## rnhC, Ribonuclease HIII, Streptococcus pneumoniae [O07874]

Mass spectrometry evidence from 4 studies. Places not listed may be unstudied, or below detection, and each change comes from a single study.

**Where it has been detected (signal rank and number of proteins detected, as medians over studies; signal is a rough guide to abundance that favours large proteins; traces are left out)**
cultured cells | rank 670 of 1200 (2 studies, 540 to 800)

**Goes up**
in vivo-mimicking metal medium (IVM-CDM) vs standard CDM, in Streptococcus pneumoniae strain BHN100 cultured to exponential phase: 1.8-fold (n=3)
RPMI with glucose vs serum, in cultures of Streptococcus pneumoniae strain 4559: 2.2-fold (n=6)